== VIT_17s0000g09780 – peptide-methionine (S)-S-oxide reductase, Vitis vinifera ==

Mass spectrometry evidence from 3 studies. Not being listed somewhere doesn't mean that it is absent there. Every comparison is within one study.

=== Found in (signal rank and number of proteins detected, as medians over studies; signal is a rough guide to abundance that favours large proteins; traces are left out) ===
* berry skin (Vitis vinifera with Vitis labrusca) | no. 330 of 820 (1 study)
* young leaf | no. 890 of 2400 (1 study)
* berry mesocarp | no. 700 of 1400 (1 study)
* leaf (Vitis vinifera with Grapevine red blotch virus) | no. 1100 of 3000 (1 study)
* leaf | no. 1100 of 2900 (1 study)
* berry skin | no. 620 of 940 (1 study)
* leaf petiole (Vitis vinifera with Grapevine red blotch virus) | no. 1300 of 4000 (1 study)
* young leaf (Vitis vinifera with Grapevine red blotch virus) | no. 990 of 2400 (1 study)
* leaf petiole | no. 1300 of 3900 (1 study)
* berry skin (Vitis vinifera with Vitis berlandieri with Vitis riparia) | no. 710 of 1000 (1 study)

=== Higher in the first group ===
* veraison vs pre-veraison — berry mesocarp of Niagara Rosada grapevine — 1.6× (n=3)
* post-veraison vs pre-veraison — berry mesocarp of Niagara Rosada grapevine — 2× (n=3)